# BP3052 Gamma-glutamyltranspeptidase in Bordetella pertussis [Q7VUN0]

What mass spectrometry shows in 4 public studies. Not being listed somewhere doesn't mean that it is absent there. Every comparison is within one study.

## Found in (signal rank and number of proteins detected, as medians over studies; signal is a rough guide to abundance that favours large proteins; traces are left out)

  cultured cells  no. 670 of 1500 (3 studies, 600 to 1300)

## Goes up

  Bordetella pertussis Tohama I cultured in Steiner-Scholte medium; iron-depleted vs iron-replete medium, wild type: quantified only in WT iron-depleted (n=4)

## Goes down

  Bordetella pertussis Tohama I cultured in Steiner-Scholte medium; hfq deletion vs wild type, both in iron-depleted medium: 2.2x (n=4)